# Drosophila melanogaster BcDNA.GH02384, BcDNA.GH02384

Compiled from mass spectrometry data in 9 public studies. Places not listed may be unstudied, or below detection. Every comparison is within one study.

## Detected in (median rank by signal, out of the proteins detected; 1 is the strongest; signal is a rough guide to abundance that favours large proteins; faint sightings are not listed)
midgut	#640 of 2400 (1 study)
flight muscle	#1100 of 2200 (1 study)
prepupa	#2000 of 6900 (1 study)
male accessory gland	#960 of 1600 (1 study)
embryo	#1100 of 1600 (1 study)
testis	#2500 of 5700 (1 study)
head	#2600 of 4600 (2 studies, 2500 to 2600)
larva	#3100 of 5000 (1 study)

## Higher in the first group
Fl(2)d knockdown vs lacZ control knockdown — Drosophila S2R+ cells — 1.8-fold (n=4)
Virilizer knockdown vs lacZ control knockdown — Drosophila S2R+ cells — 1.7-fold (n=4)